Lipids of wild-type mouse ear skin at 4 weeks of age (positive-ion LC-MS) (1 to 174 of 349)

Whole ears from 4-week-old wild-type mice were pulverized and extracted with methanol and chloroform. The extract was profiled by untargeted reversed-phase LC-MS/MS in positive ion mode, which covers glycerophospholipids, sphingomyelins, glycerolipids and cholesteryl esters. The mice served as controls for a Jak1 gain-of-function dermatitis model.

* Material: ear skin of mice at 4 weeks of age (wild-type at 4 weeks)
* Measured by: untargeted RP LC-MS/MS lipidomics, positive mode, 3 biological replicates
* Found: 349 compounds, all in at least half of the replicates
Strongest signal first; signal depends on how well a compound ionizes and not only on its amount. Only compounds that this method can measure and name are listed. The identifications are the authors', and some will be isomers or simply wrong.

* TG 48:3
* TG 16:1_16:1_18:1
* TG 16:0_18:1_18:2
* TG 16:0_16:1_18:1
* TG 16:0_16:1_16:1
* TG 16:0_18:1_18:1
* TG 16:1_18:1_18:2
* TG 18:1_18:1_18:1
* TG 18:1_18:1_18:2
* TG 46:3
* TG 46:2
* TG 18:1_18:2_18:2
* TG 16:1_16:1_18:2
* TG 16:0_16:0_18:1
* TG 48:1
* PC 16:0_18:1
* PC 16:0_18:2
* TG 14:0_16:0_16:1
* TG 48:4
* TG 44:2
* TG 18:0_18:1_18:1
* PC 18:1_18:2
* PC 16:0_16:0
* TG 18:2_18:2_18:2
* TG 44:1
* PC 16:0_16:1
* TG 16:0_18:0_18:1
* PC 16:0_22:6
* TG 18:1_18:2_20:1
* SM 34:1;O2
* PC 18:1_18:1
* PC 16:0_20:4
* PC 18:0_18:1
* TG 16:0_18:1_22:4
* TG 18:1_18:2_20:2
* PC 16:1_16:1
* TG 18:1_18:1_20:1
* TG 16:1_16:1_18:3
* TG 42:1
* TG 16:1_16:1_17:1
* PC 18:2_18:2
* TG 42:2
* TG 42:0
* TG 44:3
* TG 16:1_17:1_18:1
* TG 16:0_17:1_18:1
* PC 18:0_20:4
* TG 15:0_16:1_18:1
* TG 46:0
* TG 44:0
* TG 47:2
* TG 17:1_18:1_18:1
* TG 40:0
* TG 16:0_16:1_22:6
* PC 18:1_20:4
* LPC 16:0
* PC 18:0_22:6
* TG 16:1_16:1_22:6
* PC 16:1_18:2
* PE P-16:0/20:4
* TG 16:1_18:1_22:6
* TG 18:2_18:2_18:3
* TG 46:4
* TG 16:1_16:1_20:5
* PE 18:0_20:4
* TG 47:3
* TG 18:1_18:2_20:4
* TG 16:0_18:1_22:6
* TG 48:0
* CE 22:1
* PE 18:1_18:1
* TG 16:0_16:1_20:5
* LPC 24:0
* PC 24:0_18:1
* PC 24:0_18:2
* PC 14:0_16:0
* PE 18:1_18:2
* TG 18:2_18:2_22:6
* SM 42:1;O2
* SM 42:3;O2
* LPC 18:0
* TG 16:1_18:2_22:6
* PE P-16:0/22:5
* TG 17:0_18:1_18:1
* SM 36:1;O2
* TG 16:0_18:2_22:6
* PE P-38:6
* TG 18:1_18:2_22:6
* TG 48:5
* TG 18:1_18:2_20:3
* PE P-18:0/20:4
* PC 33:1
* PE 18:0_22:6
* TG 16:0_18:1_22:1
* PC 20:1_18:2
* PE 18:0_18:2
* TG 16:1_18:2_18:3
* PE 18:1_22:6
* CE 20:0
* SM 40:1;O2
* TG 17:1_18:1_18:2
* TG 18:1_18:2_22:1
* TG 15:0_16:0_18:1
* DG 34:2
* PS 18:0_18:2
* PE 16:0_22:6
* PS 36:2
* PC 14:0_16:1
* PE 16:0_18:1
* TG 18:1_18:1_22:6
* TG 16:0_18:1_22:5
* PC 16:0_18:0
* TG 42:3
* TG 16:0_17:0_18:1
* TG 16:0_16:0_22:6
* PC 18:1_22:6
* PE 18:0_18:1
* TG 18:2_18:2_22:1
* PC 18:2_20:4
* PE 18:1_20:4
* PC 22:0_18:1
* TG 16:1_17:1_18:2
* PC 40:8
* PS 18:0_18:1
* TG 18:1_20:1_20:1
* SM 14:0;O2/19:1
* PC 15:0_18:2
* TG 16:0_18:1_20:0
* PC 15:0_16:0
* PC 18:2_20:2
* TG 18:1_18:1_19:1
* PC P-34:0
* PC 17:1_18:1
* TG 47:1
* PC P-36:4
* PE 16:1_18:1
* DG 34:1
* PE P-18:0/22:6
* CE 20:1
* PC 17:0_18:1
* SM 38:1;O2
* PE P-18:0/18:1
* PC 18:0_20:3
* CE 18:1
* DG 36:3
* PS 18:0_22:6
* TG 45:2
* TG 18:1_18:2_19:1
* PE 16:0_18:2
* PC 22:0_18:2
* TG 14:1_16:1_22:6
* TG 18:1_18:1_22:5
* DG 38:4
* DG 32:1
* PC 23:0_18:1
* DG 36:2
* PC 17:1_18:2
* PC 20:0_18:2
* PE 16:1_16:1
* PC 36:5
* PC P-36:3
* CE 22:0
* PC P-38:4
* PC 38:7
* TG 16:1_16:4_18:2
* PC 18:0_22:5
* TG 16:1_18:3_22:6
* PC 38:2
* SM 41:1;O2
* PS 18:0_20:4
* TG 16:1_16:1_17:2
* DG 32:2
* PE 16:0_20:4
* PC 20:0_18:1

Triacylglycerols built mostly from 16:0, 16:1, 18:1 and 18:2 chains dominate the ranking, as expected for whole ear tissue that includes adipocytes and sebaceous glands. Phosphatidylcholines such as PC 16:0_18:1 follow.